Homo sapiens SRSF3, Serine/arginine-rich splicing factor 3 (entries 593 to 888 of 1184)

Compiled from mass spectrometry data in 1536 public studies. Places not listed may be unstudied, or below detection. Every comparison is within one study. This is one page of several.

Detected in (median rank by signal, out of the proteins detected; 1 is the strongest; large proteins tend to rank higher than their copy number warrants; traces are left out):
  HL-60 cells; #740 of 5400 (5 studies, 58 to 2500)
  glioblastoma tumor; #560 of 3100 (1 study)
  pancreas; #740 of 5400 (4 studies, 34 to 1900)
  retina; #650 of 4100 (2 studies, 440 to 870)
  bronchial epithelial cells (Homo sapiens with Severe acute respiratory syndrome-related coronavirus); #760 of 5400 (1 study)
  gastric tumor stroma; #400 of 1500 (1 study)
  HPAF-II cells; #640 of 3800 (2 studies, 470 to 820)
  T-ALL cells; #720 of 4800 (2 studies, 24 to 1400)
  NB1 cells; #950 of 8300 (2 studies, 180 to 1700)
  urinary bladder; #580 of 3100 (2 studies, 430 to 730)
  A-498 cells; #760 of 5300 (2 studies, 500 to 1000)
  giant cell tumor of bone cells; #880 of 7000 (1 study)
  ileum; #630 of 3500 (1 study)
  A673 cells; #820 of 5900 (2 studies, 610 to 1000)
  organotypic epidermis; #870 of 6700 (1 study)
  dental pulp stem cells; #700 of 4400 (1 study)
  SF188 cells; #560 of 2800 (1 study)
  triple-negative breast cancer cells; #510 of 2300 (1 study)
  bronchial epithelial cells (Homo sapiens with Severe acute respiratory syndrome coronavirus 2); #780 of 5400 (1 study)
  myoblasts (Homo sapiens with Zika virus); #620 of 3300 (1 study)
  Huh-7 Lunet cells; #560 of 2700 (1 study)
  cerebral cortex; #800 of 5500 (5 studies, 31 to 1600)
  bone marrow stromal stem cells; #660 of 3700 (1 study)
  placenta; #440 of 1600 (3 studies, 260 to 700)
  neuroblastoma cells; #430 of 1600 (3 studies, 320 to 910)
  prostate; #550 of 2500 (4 studies, 61 to 830)
  testis; #680 of 3900 (2 studies, 510 to 850)
  low-grade serous ovarian carcinoma cell lines; #810 of 5500 (1 study)
  honeycomb cyst airway; #660 of 3500 (1 study)
  epithelium overlying fibroblastic foci; #560 of 2500 (1 study)
  Caco-2 cells (Homo sapiens with Severe acute respiratory syndrome coronavirus 2); #800 of 5100 (4 studies, 260 to 1000)
  dermal microvascular endothelial cells; #920 of 6700 (2 studies, 150 to 1700)
  MEL202 R625G-DEG cells; #1000 of 7900 (1 study)
  bronchial epithelial cells; #690 of 3700 (3 studies, 570 to 1000)
  adipose tissue mast cells; #620 of 3000 (1 study)
  hCMEC/D3 cells; #840 of 5500 (2 studies, 200 to 1500)
  breast; #540 of 2300 (6 studies, 270 to 1400)
  1321N1 cells; #1200 of 11000 (1 study)
  neutrophils; #650 of 3200 (3 studies, 300 to 720)
  subcutaneous adipose tissue; #640 of 3100 (4 studies, 540 to 1300)
  BT-20 cells; #890 of 6000 (2 studies, 220 to 1600)
  medulla oblongata; #620 of 2900 (1 study)
  parietal cortex; #700 of 3700 (1 study)
  HPNE cells; #810 of 4900 (1 study)
  A375R cells; #870 of 5600 (1 study)
  H1688 cells; #540 of 2200 (1 study)
  cytotrophoblast progenitor cells; #630 of 2900 (1 study)
  MOLT-4 cells; #880 of 5600 (2 studies, 650 to 1100)
  heart; #690 of 3500 (4 studies, 360 to 850)
  ovarian carcinoma; #780 of 4400 (1 study)
  liver; #810 of 4700 (21 studies, middle half 600 to 1300)
  intrahepatic cholangiocarcinoma cell lines; #620 of 2700 (1 study)
  muscle-tendon tissue; #660 of 3000 (1 study)
  occipital cortex; #740 of 3800 (1 study)
  HPAC cells; #590 of 2400 (3 studies, 290 to 700)
  bone marrow-derived mesenchymal stromal cells; #310 of 650 (1 study)
  NUGC cells; #580 of 2200 (1 study)
  macrophages; #730 of 3600 (2 studies, 570 to 900)
  terminal ileum; #480 of 1500 (1 study)
  endometrial stromal cells; #440 of 1300 (1 study)
  ARPE-19 cells; #1000 of 6600 (2 studies, 180 to 1800)
  ABC-1 cells; #710 of 3300 (1 study)
  midbrain organoids; #810 of 4400 (2 studies, 760 to 870)
  A549 cells (Homo sapiens with Severe acute respiratory syndrome coronavirus 2); #790 of 4100 (4 studies, 400 to 920)
  HFF-1 cells (Homo sapiens with Monkeypox virus); #680 of 3000 (1 study)
  tumor; #980 of 6200 (1 study)
  brain; #850 of 4700 (5 studies, 260 to 1200)
  retinal pigment epithelium; #1100 of 7100 (1 study)
  UPMM3 cells; #710 of 3200 (1 study)
  A549 cells (Homo sapiens with Human adenovirus C serotype 5); #940 of 5600 (1 study)
  endothelial cells; #650 of 2700 (2 studies, 54 to 1200)
  skin-derived mast cells; #810 of 4100 (1 study)
  AC16 cells (Homo sapiens with Severe acute respiratory syndrome coronavirus 2); #840 of 4400 (1 study)
  lung microvascular endothelial cells; #860 of 4600 (1 study)
  BPH1 cells; #510 of 1600 (1 study)
  NCI-H660 cells; #1300 of 9500 (1 study)
  HFFF2 cells (Homo sapiens with Human betaherpesvirus 5); #1100 of 6800 (1 study)
  glomeruli; #450 of 1200 (4 studies, 210 to 1100)
  cancer-associated fibroblasts; #1100 of 6700 (2 studies, 130 to 2000)
  trophectoderm stem cells; #720 of 3000 (1 study)
  HK-2 cells (Homo sapiens with Severe acute respiratory syndrome coronavirus 2); #870 of 4300 (1 study)
  hepatic stellate cells; #1100 of 6400 (1 study)
  3D bone model; #770 of 3300 (1 study)
  NCI-H292 cells; #600 of 2000 (1 study)
  bladder cancer cell lines; #940 of 4900 (1 study)
  C-33 A cells; #500 of 1400 (1 study)
  SK-N-SH cells (Homo sapiens with Severe acute respiratory syndrome coronavirus 2); #920 of 4600 (1 study)
  fibroblastic foci; #610 of 2000 (2 studies, 190 to 1000)
  BT12 cells; #660 of 2400 (1 study)
  white matter; #760 of 3100 (4 studies, 650 to 3200)
  craniopharyngioma; #840 of 3600 (1 study)
  SiHa cells; #530 of 1400 (1 study)
  vagina (microbial community with Homo sapiens); #320 of 520 (1 study)
  naive pluripotent stem cells; #920 of 4300 (1 study)
  A549-hACE2 cells; #1200 of 6700 (1 study)
  A549-hACE2 cells (Homo sapiens with Severe acute respiratory syndrome coronavirus 2); #1200 of 6700 (1 study)
  paraganglioma; #840 of 3500 (1 study)
  olfactory bulb; #790 of 3000 (2 studies, 600 to 980)
  podocytes; #740 of 2700 (2 studies, 720 to 760)
  UPMM2 cells; #790 of 3000 (1 study)
  cancer cell lines; #1200 of 6900 (2 studies, 1100 to 1300)
  Hs 578T cells; #1100 of 5800 (1 study)
  skeletal muscle fibers; #620 of 1800 (5 studies, 490 to 1600)
  OCI-Ly1 cells; #1300 of 7900 (1 study)
  proximal tubular epithelial cells; #1200 of 6400 (1 study)
  meninges; #780 of 2800 (2 studies, 290 to 1300)
  carotid atherosclerotic plaque; #990 of 4400 (1 study)
  temporal lobe; #910 of 3800 (1 study)
  hippocampus; #960 of 4100 (4 studies, 850 to 1900)
  HFE cells; #610 of 1700 (1 study)
  frontal cortex; #910 of 3700 (5 studies, 350 to 2300)
  chorionic villi; #580 of 1500 (1 study)
  UM-UC-3 cells; #970 of 4100 (2 studies, 300 to 1600)
  follicular fluid; #480 of 980 (1 study)
  substantia nigra; #1100 of 4800 (3 studies, 770 to 1500)
  glioblastoma primary cells; #860 of 3200 (1 study)
  temporal cortex; #1100 of 4800 (2 studies, 690 to 1400)
  MRC-5 cells; #910 of 3500 (3 studies, 510 to 2700)
  GSC456 glioblastoma stem cells; #1300 of 7000 (1 study)
  intestinal organoids; #530 of 1200 (2 studies, 250 to 820)
  HBLAK cells; #760 of 2400 (1 study)
  OKF6/TERT1 cells; #1000 of 4100 (1 study)
  mesangial cells; #1300 of 6800 (1 study)
  fibroblasts (Homo sapiens with human cytomegalovirus); #1300 of 6600 (1 study)
  gingival crevicular fluid (Homo sapiens with microbial community); #780 of 2500 (1 study)
  HLE-B3 cells; #1100 of 4600 (1 study)
  hepatocyte spheroids; #890 of 3200 (3 studies, 770 to 1300)
  internal thoracic artery endothelial cells; #860 of 3000 (1 study)
  iPSC-derived retinal pigment epithelium; #1400 of 7600 (1 study)
  pancreatic tumor epithelium; #890 of 3200 (1 study)
  placenta barrier model; #1300 of 7000 (1 study)
  brainstem; #1000 of 4000 (1 study)
  dental pulp; #470 of 870 (1 study)
  prostate tumor xenograft; #620 of 1500 (1 study)
  low-grade serous ovarian cancer cells; #940 of 3400 (1 study)
  iPSC-derived cortical neurons; #1200 of 5500 (2 studies, 50 to 2300)
  low-density neutrophils; #920 of 3200 (1 study)
  3D intestinal model (Homo sapiens with Entamoeba histolytica); #570 of 1200 (1 study)
  HepAD38 cells; #1100 of 4400 (1 study)
  colon cancer cells; #1300 of 6100 (1 study)
  gingiva; #620 of 1400 (1 study)
  hepatocyte-like cells; #940 of 3300 (1 study)
  JJN-3 cells; #1500 of 8400 (1 study)
  thyroid; #740 of 1900 (3 studies, 180 to 920)
  NCI-H929 cells; #1600 of 8500 (1 study)
  left atrium; #1200 of 5300 (1 study)
  THP-1 macrophages (Homo sapiens with Vaccinia virus); #1500 of 7200 (1 study)
  upper respiratory tract swabs (Homo sapiens with Severe acute respiratory syndrome coronavirus 2); #600 of 1200 (1 study)
  right atrium; #1200 of 5200 (2 studies, 1100 to 1400)
  aortic valve; #1100 of 3800 (1 study)
  thrombus; #830 of 2300 (1 study)
  small intestine epithelium; #520 of 890 (1 study)
  NUGC-4 cells; #840 of 2300 (1 study)
  SUIT-2.028 cells; #730 of 1700 (1 study)
  liver spheroids; #1100 of 3700 (2 studies, 790 to 1300)
  Hep3B2.1-7 cells; #1400 of 6600 (1 study)
  osteoblasts; #1500 of 7100 (1 study)
  SW1990 cells; #1500 of 7000 (1 study)
  TIG-3 cells; #1500 of 6700 (1 study)
  SiHa cells (Homo sapiens with Human papillomavirus type 16); #1100 of 3900 (1 study)
  trigeminal ganglion; #860 of 2300 (1 study)
  amygdala; #750 of 1700 (1 study)
  hepatocytes; #1100 of 3500 (7 studies, 610 to 1200)
  3D intestinal model; #600 of 1100 (1 study)
  meningioma; #600 of 1100 (3 studies, 200 to 740)
  colon mucosa; #1100 of 3700 (4 studies, 620 to 2300)
  LX-2 cells; #1600 of 7300 (2 studies, 300 to 2900)
  HFFF2 cells; #1500 of 6700 (1 study)
  skeletal muscle; #1000 of 3000 (9 studies, middle half 910 to 1300)
  HFE145 cells; #920 of 2400 (1 study)
  entorhinal cortex; #1300 of 4800 (1 study)
  SNU-423 cells; #1600 of 6600 (1 study)
  intestinal epithelial cell monolayers; #1400 of 5500 (1 study)
  visceral adipose tissue; #930 of 2300 (3 studies, 510 to 1400)
  sputum; #840 of 1800 (3 studies, 360 to 930)
  femoral artery; #1200 of 3600 (1 study)
  alveoli; #740 of 1400 (1 study)
  myocardium; #1100 of 2800 (1 study)
  dermal lymphatic endothelial cells; #1400 of 4600 (1 study)
  adipocytes; #1200 of 3700 (2 studies, 890 to 1600)
  cervical squamous cell carcinoma cells; #1600 of 6300 (1 study)
  CA1 region of hippocampus; #1500 of 5300 (1 study)
  amnion; #930 of 2100 (1 study)
  Tig120 fibroblasts; #1200 of 3500 (1 study)
  RC-K8 cells; #1800 of 7800 (1 study)
  MFM223 and MDA-MB-231 cells; #1700 of 6900 (1 study)
  skeletal muscle myotubes; #1200 of 3400 (2 studies, 750 to 1600)
  MKN45 cells; #1000 of 2400 (1 study)
  tubulointerstitium; #740 of 1300 (1 study)
  mammary gland; #640 of 950 (1 study)
  gingival crevicular fluid; #620 of 880 (1 study)
  H292 cells; #850 of 1700 (1 study)
  HFFF-TERT fibroblasts (Homo sapiens with human cytomegalovirus); #1600 of 5800 (1 study)
  right atrial appendage; #1300 of 3900 (1 study)
  RERF-LC-KJ cells; #1200 of 3300 (1 study)
  TEX cells; #1700 of 6800 (1 study)
  GAMG cells; #1800 of 7000 (2 studies, 430 to 3100)
  left ventricle; #1600 of 5600 (4 studies, 1200 to 1800)
  interventricular septum; #1600 of 5400 (1 study)
  differentiated neurons; #1200 of 3200 (1 study)
  luminal progenitor cells; #1600 of 5800 (1 study)
  A549 cells (Homo sapiens with Simian adenovirus Y25 with Severe acute respiratory syndrome coronavirus 2); #1700 of 6400 (1 study)
  infrarenal aorta; #1000 of 2300 (1 study)
  sonicate fluid; #1100 of 2700 (1 study)
  gingival fibroblasts (Homo sapiens with Human alphaherpesvirus 1); #1600 of 5200 (1 study)
  dorsolateral prefrontal cortex; #1100 of 2800 (1 study)
  decidua; #940 of 1900 (1 study)
  bone marrow stromal cells; #1200 of 2800 (2 studies, 1000 to 1300)
  CHME3 cells; #1300 of 3800 (1 study)
  urothelial tumoroids; #1300 of 3800 (1 study)
  SaOS-2 cells; #1600 of 5400 (2 studies, 1400 to 1800)
  perirhinal cortex; #1500 of 4900 (1 study)
  PC-3 and PC-3M cells; #1100 of 2600 (1 study)
  fibroblasts (Homo sapiens with Human betaherpesvirus 5); #1800 of 6900 (1 study)
  kidney cortex; #1700 of 6200 (1 study)
  premotor cortex; #1400 of 3700 (1 study)
  urine; #1000 of 2100 (2 studies, 780 to 1300)
  HaCaT cells (Homo sapiens with Human alphaherpesvirus 1); #1700 of 5800 (1 study)
  HFFF-TERT fibroblasts; #1900 of 6900 (2 studies, 1800 to 2000)
  HFFF-TERT fibroblasts (Homo sapiens with Vaccinia virus); #1900 of 6900 (2 studies, 1800 to 2000)
  neuroepithelial stem cells; #1300 of 3200 (1 study)
  Panc 10.05 cells; #1700 of 5500 (1 study)
  VM-Cub-1 cells; #1100 of 2400 (1 study)
  pancreatic stellate cells; #1500 of 4200 (1 study)
  HCCLM3 cells; #1800 of 5800 (1 study)
  RD cells (Homo sapiens with Enterovirus A71); #1200 of 2600 (1 study)
  valve interstitial cells; #2100 of 7600 (1 study)
  renal proximal tubular epithelial cells; #2100 of 7500 (1 study)
  urothelial tumor cells; #1500 of 3700 (1 study)
  NCM460 cells; #890 of 1300 (1 study)
  mitral valve; #1300 of 3000 (1 study)
  pancreatic stroma; #1800 of 5300 (1 study)
  MDA-MB-231-LM2 cells; #1900 of 5600 (1 study)
  renal proximal tubular epithelial cells (Homo sapiens with BK polyomavirus); #2200 of 7500 (1 study)
  pancreatic ductal adenocarcinoma cells; #960 of 1400 (1 study)
  urothelial cells; #2200 of 7500 (1 study)
  fibroblasts (Homo sapiens with Murine respirovirus); #2300 of 7300 (1 study)
  synovial membrane; #2200 of 7000 (1 study)
  pleura; #2000 of 5500 (1 study)
  bile; #1200 of 2000 (2 studies, 1100 to 1300)
  NCI-H1568 cells; #2300 of 7200 (1 study)
  tear fluid; #1500 of 3000 (3 studies, 750 to 2200)
  anus; #1400 of 2600 (1 study)
  urothelial cells (Homo sapiens with BK polyomavirus); #2400 of 7500 (1 study)
  PANC-1 and stellate cell co-culture; #1200 of 2000 (1 study)
  heart left ventricle; #2100 of 5500 (3 studies, 430 to 2100)
  HFFF-TERT fibroblasts (Homo sapiens with Human betaherpesvirus 5); #2400 of 7000 (2 studies, 1700 to 3000)
  WI-38 cells; #1400 of 2500 (1 study)
  kidney tubulointerstitium; #2400 of 6800 (1 study)
  blood; #1700 of 3400 (1 study)
  sperm; #2000 of 4500 (4 studies, 620 to 3400)
  prefrontal cortex; #2000 of 4900 (2 studies, 630 to 3500)
  Purkinje cells; #1700 of 3400 (1 study)
  lymphoblastoid cells; #1800 of 3600 (2 studies, 1200 to 2400)
  occipital artery; #2000 of 4200 (1 study)
  meibomian gland carcinoma cells; #1900 of 3800 (1 study)
  exocrine pancreas parenchyma; #1500 of 2500 (1 study)
  LM3 cells; #2500 of 5300 (1 study)
  pancreatic cancer cell lines; #2000 of 3500 (1 study)
  SW1710 cells; #1800 of 2500 (1 study)
  MRC-5 cells (Homo sapiens with Simian adenovirus Y25 with Severe acute respiratory syndrome coronavirus 2); #2700 of 5900 (1 study)
  soleus muscle; #2700 of 5800 (1 study)
  colon submucosa/wall; #1900 of 3000 (1 study)
  temporal artery; #2500 of 4200 (1 study)
  K029A cells; #3900 of 6600 (1 study)
  cultured breast cell line; #4600 of 6900 (1 study)

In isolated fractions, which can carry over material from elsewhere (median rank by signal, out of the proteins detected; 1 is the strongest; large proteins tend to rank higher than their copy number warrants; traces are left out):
  HEK293 cells, exported nanoparticle-condensate complexes; #5 of 2500 (1 study)
  U2OS cells, nucleus; #16 of 2300 (2 studies)
  MDA-MB-231 cells, nucleus; #23 of 4600 (1 study)
  HEK293F cells, nucleus; #25 of 5100 (1 study)
  HEK293 cells, Sarkosyl-soluble fraction; #22 of 3300 (1 study)
  U2OS cells, chromatin; #23 of 3600 (2 studies, 18 to 28)
  U2OS cells, SDS-insoluble fraction; #15 of 1000 (1 study)
  A549 cells, nucleus; #20 of 1500 (1 study)
  IMR-90 cells, soluble fraction; #45 of 7100 (1 study)
  HEK293 cells, nucleus; #19 of 1200 (1 study)
  SU-DHL-5 cells, chromatin; #37 of 3400 (1 study)
  REH cells, nucleus; #25 of 1400 (1 study)
  engineered vascular tissue, ECM-enriched extract (guanidine); #64 of 7800 (1 study)
  HEK293 cells, nucleoplasm; #44 of 3700 (2 studies, 36 to 52)
  coronary artery endothelial cells, nucleus; #29 of 1200 (1 study)
  HEK293 cells, extracellular vesicles; #30 of 770 (1 study)
  SH-SY5Y cells, extracellular neuromelanin-like granules; #49 of 1900 (1 study)
  HEK293T cells, SDS-insoluble fraction; #19 of 280 (1 study)
  Jurkat cells, nucleus; #53 of 1900 (1 study)
  IMR-90 cells, insoluble fraction; #110 of 7300 (1 study)
  BLaER1 cells, chromatin; #94 of 4800 (1 study)
  foreskin fibroblasts, nucleus; #94 of 4500 (1 study)
  kidney organoids, extracellular matrix; #91 of 3500 (1 study)
  virions (Zaire ebolavirus with Homo sapiens); #98 of 3300 (1 study)
  MDA-MB-231 cells, membranes; #110 of 4300 (1 study)
  HAP1 cells, nucleus; #86 of 2400 (1 study)
  HD-MB03 cells, nucleus; #87 of 2200 (1 study)
  OMM2.5 cells, extracellular vesicles; #75 of 1600 (1 study)
  activated naive B cells, organelles; #42 of 470 (1 study)
  T128 cells, cell surface; #110 of 2800 (1 study)